== Nup210 (Nuclear pore membrane glycoprotein 210) in Rattus norvegicus ==

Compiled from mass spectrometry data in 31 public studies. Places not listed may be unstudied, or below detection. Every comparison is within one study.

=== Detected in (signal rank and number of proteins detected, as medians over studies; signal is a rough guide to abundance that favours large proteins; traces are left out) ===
thymus	#400 of 3800 (1 study)
Sertoli cells	#610 of 4400 (1 study)
INS-1 832/13 cells	#1000 of 3200 (1 study)
heart primordium	#1600 of 7200 (1 study)
heart ventricle	#910 of 2100 (1 study)
INS-1 cells	#1500 of 5000 (1 study)
oligodendrocyte precursor cells	#1200 of 3400 (1 study)
spleen	#1100 of 2600 (1 study)
INS-1E cells	#2000 of 6300 (2 studies, 1500 to 2500)
neurointermediate lobe of pituitary	#2300 of 7400 (2 studies, 1700 to 2900)
cardiomyocytes	#1900 of 4700 (2 studies, 1500 to 2200)
primitive heart tube	#2500 of 7100 (1 study)
cortical neurons	#2000 of 4700 (1 study)
NR8383 cells	#2400 of 6000 (1 study)
spermatocytes	#2100 of 4300 (1 study)
liver	#2000 of 3700 (5 studies, 1300 to 3000)
lung	#2600 of 5100 (3 studies, 1600 to 2900)
atrial cardiomyocytes	#2500 of 4400 (1 study)
frontal cortex	#3200 of 6700 (1 study)
kidney tubules	#3100 of 5900 (1 study)
heart	#3400 of 6700 (1 study)
kidney	#3600 of 7300 (3 studies, 3000 to 4000)
hippocampus	#3900 of 8000 (3 studies, 3800 to 5200)
glomerulus	#3500 of 6200 (1 study)
spermatids	#2900 of 4200 (1 study)
trigeminal ganglion	#3200 of 4800 (1 study)

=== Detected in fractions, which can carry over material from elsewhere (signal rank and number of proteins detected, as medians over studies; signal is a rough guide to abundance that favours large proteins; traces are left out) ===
INS-1E cells, nucleus	#370 of 9300 (1 study)

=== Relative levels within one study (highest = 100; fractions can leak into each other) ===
skeletal muscle 100, lung 79, kidney 66, testis 36
fractions of INS-1E cells: nucleus 100, whole 5, membranes 3, cytoplasm 1

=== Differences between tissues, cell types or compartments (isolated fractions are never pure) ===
Rattus norvegicus INS-1E cells | cytoplasm vs total lysate | 7.4x lower (n=3)
Rattus norvegicus INS-1E cells | membrane fraction vs total lysate | 2.5x lower (n=3)
Rattus norvegicus INS-1E cells | nucleus vs total lysate | 16x higher (n=3)
Rattus norvegicus | leg muscle vs kidney | 1.7x higher (n=4)